Schizosaccharomyces pombe SPCC338.06c (Heat shock protein homolog C338.06c)

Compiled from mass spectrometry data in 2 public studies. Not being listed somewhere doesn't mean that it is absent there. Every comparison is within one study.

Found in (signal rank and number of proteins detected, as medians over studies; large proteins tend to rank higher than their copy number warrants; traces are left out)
  cultured cells; #2100 of 3600 (1 study)

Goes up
  Schizosaccharomyces pombe whole-cell lysates | phosphate-free medium for 8 h vs before starvation | 1.9-fold
  Schizosaccharomyces pombe whole-cell lysates | phosphate-free medium for 12 h vs before starvation | 2.3-fold
  Schizosaccharomyces pombe whole-cell lysates | phosphate-free medium for 24 h vs before starvation | 3-fold